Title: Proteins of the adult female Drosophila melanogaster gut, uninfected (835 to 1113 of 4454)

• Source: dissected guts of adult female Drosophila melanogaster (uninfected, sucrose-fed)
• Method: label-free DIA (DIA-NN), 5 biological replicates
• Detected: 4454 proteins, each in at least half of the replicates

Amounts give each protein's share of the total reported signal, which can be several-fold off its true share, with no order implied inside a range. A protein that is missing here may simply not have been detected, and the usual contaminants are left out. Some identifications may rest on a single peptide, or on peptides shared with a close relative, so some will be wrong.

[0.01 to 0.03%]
{"Symbol": "128up", "Accession": "P32234", "Name": "Guanylate binding protein 128up"}
{"Symbol": 13506, "Accession": "Q9W259", "Name": "FI23916p1"}
{"Symbol": "38C.55", "Accession": "Q9VIM0", "Name": "Lysosomal Pro-X carboxypeptidase"}
{"Symbol": "AANATL2", "Accession": "Q9VMG0", "Name": "Arylalkylamine N-acetyltransferase-like 2"}
{"Symbol": "Abca3", "Accession": "Q9VRG4", "Name": "ATP binding cassette subfamily A, isoform B"}
{"Symbol": "ABCB7", "Accession": "Q9W0C5", "Name": "ATP binding cassette subfamily B member 7, isoform A"}
{"Symbol": "Acat1", "Accession": "Q9W3N9", "Name": "Acetyl-CoA acetyltransferase 1, isoform A"}
{"Symbol": "AcCoAS", "Accession": "Q9VP61", "Name": "Acetyl-coenzyme A synthetase"}
{"Symbol": "ACSL1", "Accession": "Q9VVT8", "Name": "Long-chain-fatty-acid--CoA ligase"}
{"Symbol": "Acsx5", "Accession": "Q9VGC5", "Name": "RE54693p"}
{"Symbol": "Act88F", "Accession": "P83967", "Name": "Actin, indirect flight muscle"}
{"Symbol": "Actn", "Accession": "P18091", "Name": "Alpha-actinin, sarcomeric"}
{"Symbol": "Adi1", "Accession": "Q6AWN0", "Name": "Acireductone dioxygenase"}
{"Symbol": "Ae2", "Accession": "Q9VT48", "Name": "Anion exchange protein"}
{"Symbol": "AhcyL1", "Accession": "Q9VZX9", "Name": "Adenosylhomocysteinase-like 1"}
{"Symbol": "Alp2", "Accession": "Q9W274", "Name": "Alkaline phosphatase"}
{"Symbol": "alpha-Est5", "Accession": "A0A0B4K6V8", "Name": "Alpha-Esterase-5, isoform B"}
{"Symbol": "AMPdeam", "Accession": "X2JEY5", "Name": "AMP deaminase"}
{"Symbol": "Amph", "Accession": "Q7KLE5", "Name": "Endophilin-A"}
{"Symbol": "anon-35F/36A", "Accession": "Q9NK57", "Name": "NIF3-like protein 1"}
{"Symbol": "anon-WO0140519.208", "Accession": "Q9VFD1", "Name": "LD45181p"}
{"Symbol": "AP-1gamma", "Accession": "Q7KVR8", "Name": "AP-1 complex subunit gamma"}
{"Symbol": "AP-1sigma", "Accession": "B8A403", "Name": "AP complex subunit sigma"}
{"Symbol": "ArfGAP1", "Accession": "Q9VTX5", "Name": "ADP-ribosylation factor GTPase activating protein 1, isoform A"}
{"Symbol": "Arp2", "Accession": "P45888", "Name": "Actin-related protein 2"}
{"Symbol": "arx", "Accession": "Q8SWX0", "Name": "Gametocyte-specific factor 1 homolog"}
{"Symbol": "Atg8a", "Accession": "Q9W2S2", "Name": "Autophagy-related 8a, isoform A"}
{"Symbol": "ATPCL", "Accession": "Q7KN85", "Name": "ATP-citrate synthase"}
{"Symbol": "ATPsyndelta", "Accession": "Q9W2X6", "Name": "ATP synthase, delta subunit, isoform A"}
{"Symbol": "Bacc", "Accession": "Q9VQF7", "Name": "Bacchus"}
{"Symbol": "bbc", "Accession": "A0A0B4K7Y4", "Name": "Bb in a boxcar, isoform C"}
{"Symbol": "BcDNA:GH08902", "Accession": "Q8MR63", "Name": "Aldose 1-epimerase"}
{"Symbol": "BcDNA:LD24586", "Accession": "Q8I937", "Name": "Ribosome biogenesis regulatory protein"}
{"Symbol": "BcDNA:LP05863", "Accession": "Q9W377", "Name": "LP05863p"}
{"Symbol": "BcDNA:RE30174", "Accession": "Q9VZZ6", "Name": "CG16985 protein"}
{"Symbol": "BcDNA:RE30346", "Accession": "Q9VCD9", "Name": "Uncharacterized protein, isoform C"}
{"Symbol": "BcDNA:RH54117", "Accession": "A0A0B4K6E6", "Name": "Uncharacterized protein, isoform C"}
{"Symbol": "bel", "Accession": "Q9VHP0", "Name": "ATP-dependent RNA helicase bel"}
{"Symbol": "ben", "Accession": "P35128", "Name": "Ubiquitin-conjugating enzyme E2 N"}
{"Symbol": "beta'COP", "Accession": "O62621", "Name": "Coatomer subunit beta'"}
{"Symbol": "bor", "Accession": "Q9VEX6", "Name": "ATPase family AAA domain-containing protein 3A homolog"}
{"Symbol": "BVR", "Accession": "Q9VH72", "Name": "TA01656p1"}
{"Symbol": "CaBP1", "Accession": "Q9V438", "Name": "Protein disulfide-isomerase A6 homolog"}
{"Symbol": "Caf1-180", "Accession": "Q9W3D1", "Name": "Chromatin assembly factor 1, p180 subunit"}
{"Symbol": "Cand1", "Accession": "Q9VKY2", "Name": "Cullin-associated NEDD8-dissociated protein 1"}
{"Symbol": "CAP", "Accession": "A0A6M3QH40", "Name": "CAP, isoform AC"}
{"Symbol": "caz", "Accession": "Q27294", "Name": "RNA-binding protein cabeza"}
{"Symbol": "CCT7", "Accession": "Q9VHL2", "Name": "T-complex protein 1 subunit eta"}
{"Symbol": "CCT8", "Accession": "Q7K3J0", "Name": "T-complex protein 1 subunit theta"}
{"Symbol": "CDase", "Accession": "Q9VA70", "Name": "Neutral ceramidase"}
{"Symbol": "CG10220", "Accession": "A1Z9W2", "Name": "RH47216p"}
{"Symbol": "CG11673", "Accession": "Q9VHT7", "Name": "Uncharacterized protein"}
{"Symbol": "CG12375", "Accession": "Q9VLS9", "Name": "Beta-lactamase-like protein 2 homolog"}
{"Symbol": "CG13601", "Accession": "Q9VCG3", "Name": "Putative OPA3-like protein CG13603"}
{"Symbol": "CG15018", "Accession": "Q6NLM7", "Name": "LP22879p"}
{"Symbol": "CG17931", "Accession": "Q9VEW2", "Name": "Putative SERF-like protein"}
{"Symbol": "CG18170", "Accession": "A8JNU6", "Name": "Oxoglutarate dehydrogenase (succinyl-transferring)"}
{"Symbol": "CG30291", "Accession": "Q95SK3", "Name": "CDK5RAP3 protein homolog"}
{"Symbol": "CG3884", "Accession": "Q7JR80", "Name": "SD23764p"}
{"Symbol": "CG5240", "Accession": "B7Z0L3", "Name": "Peptidase S1 domain-containing protein"}
{"Symbol": "CG7489", "Accession": "Q7KUM2", "Name": "TIL domain-containing protein"}
{"Symbol": "CG8907-RB", "Accession": "H9ZYQ1", "Name": "FI19927p1"}
{"Symbol": "CkIalpha", "Accession": "P54367", "Name": "Casein kinase I isoform alpha"}
{"Symbol": "CkIIalpha", "Accession": "P08181", "Name": "Casein kinase II subunit alpha"}
{"Symbol": "cl", "Accession": "Q9VMQ9", "Name": "Thioredoxin domain-containing protein 17"}
{"Symbol": "Cmpk", "Accession": "Q9VBI2", "Name": "UMP-CMP kinase"}
{"Symbol": "cni", "Accession": "P49858", "Name": "Protein cornichon"}
{"Symbol": "Cnx99A", "Accession": "Q9VAL7", "Name": "Calnexin 99A, isoform A"}
{"Symbol": "cpa", "Accession": "Q9W2N0", "Name": "F-actin-capping protein subunit alpha"}
{"Symbol": "Creld", "Accession": "Q9VPJ0", "Name": "RE58433p"}
{"Symbol": "CT22687", "Accession": "Q9VG15", "Name": "FI17111p1"}
{"Symbol": "Cyp28a5", "Accession": "Q9V419", "Name": "Probable cytochrome P450 28a5"}
{"Symbol": "Cyp4ad1", "Accession": "Q9V4T3", "Name": "Probable cytochrome P450 4ad1"}
{"Symbol": "Cyp4p1", "Accession": "Q9V558", "Name": "Cytochrome P450 4p1"}
{"Symbol": "Cyp6w1", "Accession": "Q9V9L1", "Name": "Probable cytochrome P450 6w1"}
{"Symbol": "dare", "Accession": "Q9V3T9", "Name": "NADPH:adrenodoxin oxidoreductase, mitochondrial"}
{"Symbol": "Decay", "Accession": "Q9VET9", "Name": "AT03047p"}
{"Symbol": "Dek", "Accession": "Q8T0D3", "Name": "Dek, isoform B"}
{"Symbol": "Dhc64C", "Accession": "P37276", "Name": "Dynein heavy chain, cytoplasmic"}
{"Symbol": "Dmel\\CG10300", "Accession": "Q9VCJ2", "Name": "CRAL-TRIO domain-containing protein"}
{"Symbol": "Dmel\\CG10527", "Accession": "Q9W2M4", "Name": "Farnesoic acid O-methyl transferase domain-containing protein"}
{"Symbol": "Dmel\\CG10562", "Accession": "Q961Q8", "Name": "GH10454p"}
{"Symbol": "Dmel\\CG11267", "Accession": "Q9VU35", "Name": "10 kDa heat shock protein, mitochondrial"}
{"Symbol": "Dmel\\CG11737", "Accession": "Q9VHQ5", "Name": "RE12402p"}
{"Symbol": "Dmel\\CG11980", "Accession": "Q8INP9", "Name": "RE51612p"}
{"Symbol": "Dmel\\CG12065", "Accession": "A0A6H2EDG9", "Name": "Uncharacterized protein, isoform G"}
{"Symbol": "Dmel\\CG1208", "Accession": "A8JQU1", "Name": "Uncharacterized protein, isoform C"}
{"Symbol": "Dmel\\CG12237", "Accession": "Q9VWF0", "Name": "LP01149p"}
{"Symbol": "Dmel\\CG13315", "Accession": "Q9VSU3", "Name": "GEO09635p1"}
{"Symbol": "Dmel\\CG13510", "Accession": "Q9W221", "Name": "MIP04282p"}
{"Symbol": "Dmel\\CG13659", "Accession": "Q9VBS9", "Name": "IP11858p"}
{"Symbol": "Dmel\\CG13850", "Accession": "Q9VD14", "Name": "GH07286p"}
{"Symbol": "Dmel\\CG13887", "Accession": "Q9W0M4", "Name": "Endoplasmic reticulum transmembrane protein"}
{"Symbol": "Dmel\\CG1407", "Accession": "A0A0B4LF16", "Name": "Palmitoyltransferase"}
{"Symbol": "Dmel\\CG14342", "Accession": "Q9VPZ2", "Name": "IP04288p"}
{"Symbol": "Dmel\\CG1440", "Accession": "X2JEJ0", "Name": "Bleomycin hydrolase"}
{"Symbol": "Dmel\\CG14544", "Accession": "Q9VBH7", "Name": "tRNA (adenine(58)-N(1))-methyltransferase catalytic subunit TRMT61A"}
{"Symbol": "Dmel\\CG14913", "Accession": "A8DYZ1", "Name": "Uncharacterized protein"}
{"Symbol": "Dmel\\CG14966", "Accession": "Q9VZT2", "Name": "RE68649p"}
{"Symbol": "Dmel\\CG15784", "Accession": "Q9W4C1", "Name": "IP13321p"}
{"Symbol": "Dmel\\CG1635", "Accession": "Q95TK5", "Name": "LD44914p"}
{"Symbol": "Dmel\\CG18179", "Accession": "Q9VT24", "Name": "RE53819p"}
{"Symbol": "Dmel\\CG1824", "Accession": "Q9VYL5", "Name": "Mitochondrial potassium channel ATP-binding subunit"}
{"Symbol": "Dmel\\CG1890", "Accession": "Q9V9U7", "Name": "Tubulin-specific chaperone A"}
{"Symbol": "Dmel\\CG2076", "Accession": "Q9VZ34", "Name": "RH72958p"}
{"Symbol": "Dmel\\CG30376", "Accession": "Q7JQU6", "Name": "AT13886p"}
{"Symbol": "Dmel\\CG31810", "Accession": "Q8SX47", "Name": "RE06583p"}
{"Symbol": "Dmel\\CG3270", "Accession": "A1Z6N5", "Name": "FAD-dependent oxidoreductase domain-containing protein 1"}
{"Symbol": "Dmel\\CG3420", "Accession": "Q8SYQ8", "Name": "RE40412p"}
{"Symbol": "Dmel\\CG34220", "Accession": "A8DY89", "Name": "Chitin-binding type-2 domain-containing protein"}
{"Symbol": "Dmel\\CG42371", "Accession": "B7YZZ0", "Name": "GH19557p"}
{"Symbol": "Dmel\\CG4301", "Accession": "Q9VXG6", "Name": "Phospholipid-transporting ATPase"}
{"Symbol": "Dmel\\CG44014", "Accession": "Q8IND7", "Name": "Uncharacterized protein"}
{"Symbol": "Dmel\\CG4872", "Accession": "Q8SY58", "Name": "Ketimine reductase mu-crystallin"}
{"Symbol": "Dmel\\CG5023", "Accession": "Q9I7J0", "Name": "GH21596p"}
{"Symbol": "Dmel\\CG5510", "Accession": "Q9VCC2", "Name": "RE50040p"}
{"Symbol": "Dmel\\CG5946", "Accession": "X2JGK6", "Name": "NADH-cytochrome b5 reductase"}
{"Symbol": "Dmel\\CG6028", "Accession": "Q95SI7", "Name": "GH23390p"}
{"Symbol": "Dmel\\CG8003", "Accession": "Q9VTB0", "Name": "LD35289p"}
{"Symbol": "Dmel\\CG8839", "Accession": "Q7K2E1", "Name": "LD05247p"}
{"Symbol": "Dmel\\CG8888", "Accession": "Q7K3N4", "Name": "GH26015p"}
{"Symbol": "Dmel\\CG9281", "Accession": "Q9VXR5", "Name": "ATP-binding cassette sub-family F member 2"}
{"Symbol": "drn", "Accession": "Q9VHF4", "Name": "Doctor no, isoform B"}
{"Symbol": "dy", "Accession": "Q9VYU7", "Name": "Dusky"}
{"Symbol": "eff", "Accession": "P25867", "Name": "Ubiquitin-conjugating enzyme E2-17 kDa"}
{"Symbol": "eIF3e", "Accession": "O77410", "Name": "Eukaryotic translation initiation factor 3 subunit E"}
{"Symbol": "eIF3l", "Accession": "Q9VTU4", "Name": "Eukaryotic translation initiation factor 3 subunit L"}
{"Symbol": "eIF3m", "Accession": "Q7JVI3", "Name": "Eukaryotic translation initiation factor 3 subunit M"}
{"Symbol": "eIF4B", "Accession": "Q7PLL3", "Name": "Eukaryotic initiation factor 4B"}
{"Symbol": "eIF4E1", "Accession": "P48598", "Name": "Eukaryotic translation initiation factor 4E1"}
{"Symbol": "Elp4", "Accession": "Q9VMQ7", "Name": "Elongator complex protein 4"}
{"Symbol": "Fas2", "Accession": "P34082", "Name": "Fasciclin-2"}
{"Symbol": "Fib", "Accession": "Q9W1V3", "Name": "rRNA 2'-O-methyltransferase fibrillarin"}
{"Symbol": "Fkbp59", "Accession": "Q9VL78", "Name": "FK506-binding protein 59"}
{"Symbol": "fray", "Accession": "A0A126GUV7", "Name": "Non-specific serine/threonine protein kinase"}
{"Symbol": "Galphaq", "Accession": "P23625", "Name": "G protein alpha q subunit"}
{"Symbol": "GCS2beta", "Accession": "Q9VJD1", "Name": "Glucosidase 2 subunit beta"}
{"Symbol": "Gel", "Accession": "Q07171", "Name": "Gelsolin"}
{"Symbol": "Gfat2", "Accession": "Q9VAW3", "Name": "Glutamine--fructose-6-phosphate transaminase (isomerizing)"}
{"Symbol": "Gk2", "Accession": "Q9W095", "Name": "Glycerol kinase"}
{"Symbol": "Glt", "Accession": "P33438", "Name": "Glutactin"}
{"Symbol": "GlyRS", "Accession": "Q9VUK8", "Name": "Glycine--tRNA ligase"}
{"Symbol": "Gpo1", "Accession": "Q7K569", "Name": "Glycerol-3-phosphate dehydrogenase"}
{"Symbol": "GstD4", "Accession": "Q9VG96", "Name": "Glutathione S-transferase D4"}
{"Symbol": "GstE10", "Accession": "Q4V6J1", "Name": "Glutathione S transferase E10, isoform A"}
{"Symbol": "GstE12", "Accession": "Q9XYZ9", "Name": "Glutathione S transferase E12, isoform A"}
{"Symbol": "GstS1", "Accession": "P41043", "Name": "Glutathione S-transferase S1"}
{"Symbol": "GstT1", "Accession": "Q7K0B6", "Name": "Glutathione S transferase T1"}
{"Symbol": "GstT4", "Accession": "Q8MRM0", "Name": "GH16740p"}
{"Symbol": "Hexo2", "Accession": "Q9W3C4", "Name": "Beta-N-acetylhexosaminidase"}
{"Symbol": "hlk", "Accession": "E1JGY6", "Name": "Lethal (2) 01289, isoform F"}
{"Symbol": "HmgZ", "Accession": "Q06943", "Name": "High mobility group protein Z"}
{"Symbol": "Hmu", "Accession": "Q9VB46", "Name": "Adipocyte plasma membrane-associated protein Hemomucin"}
{"Symbol": "HnRNP-K", "Accession": "A1ZBW0", "Name": "Heterogeneous nuclear ribonucleoprotein K, isoform C"}
{"Symbol": "Hrb98DE/Hrb87F", "Accession": "P07909", "Name": "Heterogeneous nuclear ribonucleoprotein A1"}
{"Symbol": "Hsc70Cb", "Accession": "M9MSL3", "Name": "Hsc70Cb, isoform G"}
{"Symbol": "hts", "Accession": "Q02645", "Name": "Protein hu-li tai shao"}
{"Symbol": "Inos", "Accession": "O97477", "Name": "Inositol-3-phosphate synthase"}
{"Symbol": "Irp-1B", "Accession": "Q9VGZ3", "Name": "Cytoplasmic aconitate hydratase"}
{"Symbol": "JhI-26", "Accession": "Q7K0P0", "Name": "Juvenile hormone-inducible protein 26"}
{"Symbol": "Jon66Ci", "Accession": "Q9VSJ1", "Name": "Jonah 66Ci"}
{"Symbol": "Khc", "Accession": "P17210", "Name": "Kinesin heavy chain"}
{"Symbol": "l(3)80Fj", "Accession": "Q7PLL6", "Name": "Lethal (3) 80Fj, isoform A"}
{"Symbol": "lambdaTry", "Accession": "Q7JPN9", "Name": "LambdaTry"}
{"Symbol": "LanB1", "Accession": "P11046", "Name": "Laminin subunit beta-1"}
{"Symbol": "larp", "Accession": "Q9VAW5", "Name": "La-related protein 1"}
{"Symbol": "Letm1", "Accession": "P91927", "Name": "Mitochondrial proton/calcium exchanger protein"}
{"Symbol": "Lfg", "Accession": "Q8T8W2", "Name": "AT21555p"}
{"Symbol": "LManI", "Accession": "Q9VKV2", "Name": "Alpha-mannosidase"}
{"Symbol": "Lon", "Accession": "Q7KUT2", "Name": "Lon protease homolog, mitochondrial"}
{"Symbol": "Ltn1", "Accession": "Q9VW09", "Name": "E3 ubiquitin-protein ligase listerin"}
{"Symbol": "Manf", "Accession": "Q9XZ63", "Name": "Mesencephalic astrocyte-derived neurotrophic factor homolog"}
{"Symbol": "Mdr49", "Accession": "Q00449", "Name": "Multidrug resistance protein homolog 49"}
{"Symbol": "mdu", "Accession": "Q9VYM2", "Name": "Meduse"}
{"Symbol": "Men", "Accession": "Q9VG31", "Name": "Malic enzyme"}
{"Symbol": "mew", "Accession": "Q24247", "Name": "Integrin alpha-PS1"}
{"Symbol": "mgr", "Accession": "Q9VGP6", "Name": "Prefoldin subunit 3"}
{"Symbol": "Mic26-27", "Accession": "Q9VEY5", "Name": "MICOS complex subunit"}
{"Symbol": "Mo25", "Accession": "P91891", "Name": "Protein Mo25"}
{"Symbol": "mRpL1", "Accession": "Q9VHT5", "Name": "Large ribosomal subunit protein uL1m"}
{"Symbol": "mRpL2", "Accession": "Q9VTF8", "Name": "Mitochondrial ribosomal protein L2"}
{"Symbol": "mRpL28", "Accession": "Q9VMX0", "Name": "Large ribosomal subunit protein bL28m"}
{"Symbol": "mRpL45", "Accession": "Q9VCX3", "Name": "Large ribosomal subunit protein mL45"}
{"Symbol": "mRpS5", "Accession": "Q8SYP9", "Name": "Mitochondrial ribosomal protein S5, isoform A"}
{"Symbol": "Mtap", "Accession": "Q9V813", "Name": "S-methyl-5'-thioadenosine phosphorylase"}
{"Symbol": "mts", "Accession": "P23696", "Name": "Serine/threonine-protein phosphatase PP2A"}
{"Symbol": "mTTF", "Accession": "Q9V3F3", "Name": "Transcription termination factor, mitochondrial"}
{"Symbol": "mus201", "Accession": "Q4U2Q5", "Name": "FI23547p1"}
{"Symbol": "Naa15-16", "Accession": "Q9VWI2", "Name": "N(Alpha)-acetyltransferase 15/16, isoform A"}
{"Symbol": "ND-30", "Accession": "Q9VZU4", "Name": "NADH dehydrogenase [ubiquinone] iron-sulfur protein 3, mitochondrial"}
{"Symbol": "ND-42", "Accession": "P91929", "Name": "NADH dehydrogenase [ubiquinone] 1 alpha subcomplex subunit 10, mitochondrial"}
{"Symbol": "ND-B14.5B", "Accession": "Q9VQM2", "Name": "NADH dehydrogenase [ubiquinone] 1 subunit C2"}
{"Symbol": "Ndg", "Accession": "A1Z877", "Name": "Nidogen"}
{"Symbol": "nes", "Accession": "Q9VVX5", "Name": "Lysophospholipid acyltransferase 5"}
{"Symbol": "NHP2", "Accession": "Q9V3U2", "Name": "H/ACA ribonucleoprotein complex subunit 2"}
{"Symbol": "Nipsnap", "Accession": "Q9VXK0", "Name": "Protein NipSnap"}
{"Symbol": "Nlp", "Accession": "Q27415", "Name": "Nucleoplasmin-like protein"}
{"Symbol": "Nmt", "Accession": "O61613", "Name": "Glycylpeptide N-tetradecanoyltransferase"}
{"Symbol": "Noa36", "Accession": "Q9VAU9", "Name": "Zinc finger protein 330 homolog"}
{"Symbol": "Nop56", "Accession": "Q95WY3", "Name": "Nucleolar protein 56"}
{"Symbol": "NP15.6", "Accession": "Q9V3L7", "Name": "NADH dehydrogenase [ubiquinone] 1 beta subcomplex subunit 11, mitochondrial"}
{"Symbol": "Npc2a", "Accession": "Q9VQ62", "Name": "NPC intracellular cholesterol transporter 2 homolog a"}
{"Symbol": "Nt5b", "Accession": "Q9VWV5", "Name": "5' nucleotidase B, isoform G"}
{"Symbol": "Ntf-2", "Accession": "Q9VRD6", "Name": "NTF2-related export protein"}
{"Symbol": "Obsc", "Accession": "A8DYP0", "Name": "Protein Obscurin"}
{"Symbol": "Osbp", "Accession": "Q9VC05", "Name": "Oxysterol-binding protein"}
{"Symbol": "Ost48", "Accession": "Q24319", "Name": "Dolichyl-diphosphooligosaccharide--protein glycosyltransferase 48 kDa subunit"}
{"Symbol": "Pgant9", "Accession": "Q8MRC9", "Name": "Putative polypeptide N-acetylgalactosaminyltransferase 9"}
{"Symbol": "Pgi", "Accession": "P52029", "Name": "Glucose-6-phosphate isomerase"}
{"Symbol": "Pgm1", "Accession": "Q9VUY9", "Name": "Phosphoglucomutase 1"}
{"Symbol": "Pis", "Accession": "Q8SX37", "Name": "CDP-diacylglycerol--inositol 3-phosphatidyltransferase"}
{"Symbol": "PpD3", "Accession": "Q9VH81", "Name": "Protein-serine/threonine phosphatase"}
{"Symbol": "Prestin", "Accession": "Q9VVM6", "Name": "FI18412p1"}
{"Symbol": "Prip", "Accession": "D3DMU9", "Name": "MIP17260p"}
{"Symbol": "Prosalpha2", "Accession": "P40301", "Name": "Proteasome subunit alpha type-2"}
{"Symbol": "Prosbeta4", "Accession": "Q9VJJ0", "Name": "Proteasome subunit beta"}
{"Symbol": "Prosbeta6", "Accession": "P40304", "Name": "Proteasome subunit beta type-1"}
{"Symbol": "Psat", "Accession": "Q9VAN0", "Name": "Phosphoserine aminotransferase"}
{"Symbol": "Rab18", "Accession": "Q9W4A0", "Name": "GH11193p"}
{"Symbol": "Rab32", "Accession": "A1Z7S3", "Name": "Rab32, isoform B"}
{"Symbol": "Rab5", "Accession": "Q9V3I2", "Name": "Ras-related protein Rab5"}
{"Symbol": "Rap1", "Accession": "P08645", "Name": "Ras-related protein Rap1"}
{"Symbol": "Rdh1", "Accession": "A1Z729", "Name": "NADP-retinol dehydrogenase"}
{"Symbol": "REG", "Accession": "Q9V3P3", "Name": "LD45860p"}
{"Symbol": "rhea", "Accession": "Q9VSL8", "Name": "Rhea, isoform B"}
{"Symbol": "Rpn1", "Accession": "Q9VW54", "Name": "26S proteasome non-ATPase regulatory subunit 2"}
{"Symbol": "Rpn13", "Accession": "Q7K2G1", "Name": "Proteasomal ubiquitin receptor ADRM1 homolog"}
{"Symbol": "Rpn6", "Accession": "Q7KLV9", "Name": "26S proteasome non-ATPase regulatory subunit 11"}
{"Symbol": "Rpn8", "Accession": "P26270", "Name": "26S proteasome non-ATPase regulatory subunit 7"}
{"Symbol": "Rpt1", "Accession": "Q7KMQ0", "Name": "26S proteasome regulatory subunit 7"}
{"Symbol": "Rpt3", "Accession": "Q9V405", "Name": "26S proteasome regulatory complex subunit p48A"}
{"Symbol": "ry", "Accession": "P10351", "Name": "Xanthine dehydrogenase"}
{"Symbol": "Saf-B", "Accession": "Q8IMV6", "Name": "Scaffold attachment factor B, isoform B"}
{"Symbol": "Sap-r", "Accession": "Q9Y125", "Name": "BcDNA.GH08312"}
{"Symbol": "Sbds", "Accession": "Q9VRY5", "Name": "Ribosome maturation protein SBDS"}
{"Symbol": "ScpX", "Accession": "Q9VJ43", "Name": "Sterol carrier protein 2"}
{"Symbol": "Scsalpha1", "Accession": "Q94522", "Name": "Succinate--CoA ligase [ADP/GDP-forming] subunit alpha, mitochondrial"}
{"Symbol": "Sec22", "Accession": "M9PGI6", "Name": "Secretory 22, isoform B"}
{"Symbol": "Sec24CD", "Accession": "M9PC99", "Name": "Secretory 24CD, isoform C"}
{"Symbol": "SF2", "Accession": "Q9V3W7", "Name": "Splicing factor, arginine/serine-rich 1"}
{"Symbol": "Sfxn1-3", "Accession": "Q9VN13", "Name": "Sideroflexin-1-3"}
{"Symbol": "shi", "Accession": "P27619", "Name": "Dynamin"}
{"Symbol": "shot", "Accession": "A1Z9J3", "Name": "Short stop, isoform H"}
{"Symbol": "SmD1", "Accession": "Q9VU02", "Name": "Probable small nuclear ribonucleoprotein Sm D1"}
{"Symbol": "SmE", "Accession": "Q9VLV5", "Name": "Probable small nuclear ribonucleoprotein E"}
{"Symbol": "Snx1", "Accession": "Q9VQQ6", "Name": "FI18122p1"}
{"Symbol": "Sod3", "Accession": "Q7JR71", "Name": "Extracellular superoxide dismutase [Cu-Zn]"}
{"Symbol": "Sply", "Accession": "Q9V7Y2", "Name": "Sphingosine-1-phosphate lyase"}
{"Symbol": "Srp14", "Accession": "Q9VDL0", "Name": "Signal recognition particle 14 kDa protein"}
{"Symbol": "SrpRbeta", "Accession": "Q9VSN9", "Name": "Signal recognition particle receptor subunit beta"}
{"Symbol": "Ssk", "Accession": "Q9VW87", "Name": "Protein snakeskin"}
{"Symbol": "stck", "Accession": "Q8INQ9", "Name": "LIM domain-containing protein"}
{"Symbol": "sun", "Accession": "Q9VXN2", "Name": "Protein stunted"}
{"Symbol": "Syp", "Accession": "A0A0B4KHI4", "Name": "Syncrip, isoform Q"}
{"Symbol": "Syx13", "Accession": "Q9VU45", "Name": "LD27581p"}
{"Symbol": "Tep4", "Accession": "M9PDR0", "Name": "Thioester-containing protein 4, isoform C"}
{"Symbol": "ThrRS", "Accession": "Q9VKB0", "Name": "Threonine--tRNA ligase"}
{"Symbol": "Tim23", "Accession": "Q8MRW1", "Name": "SD19278p"}
{"Symbol": "Trap1", "Accession": "A1Z6L9", "Name": "Heat shock protein 75 kDa, mitochondrial"}
{"Symbol": "Trs31", "Accession": "Q7K2Q8", "Name": "Trafficking protein particle complex subunit 5"}
{"Symbol": "Trx2", "Accession": "Q9V429", "Name": "Thioredoxin-2"}
{"Symbol": "Tsp42Ee", "Accession": "Q7KJ73", "Name": "Tetraspanin"}
{"Symbol": "tzn", "Accession": "Q8IPU3", "Name": "Tenzing norgay, isoform C"}
{"Symbol": "uex", "Accession": "A0A0B7P9G0", "Name": "Unextended protein"}
{"Symbol": "Ugt302E1", "Accession": "Q9VGT4", "Name": "UDP-glucuronosyltransferase"}
{"Symbol": "Unc-115a", "Accession": "E1JIH3", "Name": "Uncoordinated 115a, isoform B"}
{"Symbol": "UQCR-11", "Accession": "A8Y535", "Name": "Cytochrome b-c1 complex subunit 6"}
{"Symbol": "Usp14", "Accession": "Q9VKZ8", "Name": "Ubiquitin carboxyl-terminal hydrolase"}
{"Symbol": "ValRS", "Accession": "A0A0B4KF06", "Name": "Valine--tRNA ligase"}
{"Symbol": "Vha100-1", "Accession": "Q9XZ10", "Name": "V-type proton ATPase subunit a"}
{"Symbol": "Vha14-1", "Accession": "Q24583", "Name": "V-type proton ATPase subunit F 1"}
{"Symbol": "vimar", "Accession": "A1Z6S7", "Name": "GTPase-GDP dissociation stimulator vimar"}
{"Symbol": "Vps35", "Accession": "Q9W277", "Name": "Vacuolar protein sorting-associated protein 35"}
{"Symbol": "Wbp2", "Accession": "Q9VU19", "Name": "WW domain binding protein 2, isoform E"}
{"Symbol": "wdp", "Accession": "Q9W266", "Name": "Protein windpipe"}
{"Symbol": "Yip1d1", "Accession": "Q9VK46", "Name": "Protein YIPF"}
{"Symbol": "Zasp52", "Accession": "A1ZA47", "Name": "PDZ and LIM domain protein Zasp"}
{"Symbol": "Zip99C", "Accession": "Q9VAF0", "Name": "Zinc transporter ZIP13 homolog"}
{"Symbol": "zormin", "Accession": "M9PBJ1", "Name": "Zormin, isoform J"}